== TG 37:0 ==

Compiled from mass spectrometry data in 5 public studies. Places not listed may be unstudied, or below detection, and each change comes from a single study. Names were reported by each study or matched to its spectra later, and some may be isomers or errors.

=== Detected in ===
  liver (Mus musculus) | 2 studies
  breast milk (Homo sapiens) | 1 study
  A375 cells (Homo sapiens) | 1 study

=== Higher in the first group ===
  plasma of female mice with experimental autoimmune encephalomyelitis; lauric acid-rich diet vs normal chow, both with vehicle: 130-fold (n=9)
  breast milk of lactating women; 3 months after delivery vs at delivery: 2.2-fold (n=44)